Title: Rattus norvegicus Hsd3b1 3 beta-hydroxysteroid dehydrogenase/Delta 5-->4-isomerase type 1 [P22071]

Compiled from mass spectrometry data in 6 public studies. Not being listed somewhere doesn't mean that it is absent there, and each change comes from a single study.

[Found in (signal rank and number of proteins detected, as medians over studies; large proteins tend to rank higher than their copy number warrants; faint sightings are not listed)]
* ovary — rank 19 of 2400 (1 study)
* testis — rank 1200 of 3000 (4 studies, 410 to 1700)

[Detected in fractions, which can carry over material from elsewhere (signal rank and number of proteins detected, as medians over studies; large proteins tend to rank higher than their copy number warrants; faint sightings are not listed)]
* adrenal cortex, extracellular matrix — rank 18 of 170 (1 study)

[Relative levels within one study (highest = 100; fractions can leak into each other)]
* testis 100

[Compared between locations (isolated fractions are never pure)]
* outer fraction vs inner fraction [decellularized extracellular matrix from adult Sprague-Dawley rat adrenal cortex]: 16x lower (n=6)
* testis vs liver, both fresh frozen [Rattus norvegicus]: quantified only in testis frozen (n=4)
* testis vs kidney [Rattus norvegicus]: quantified only in testis (n=4)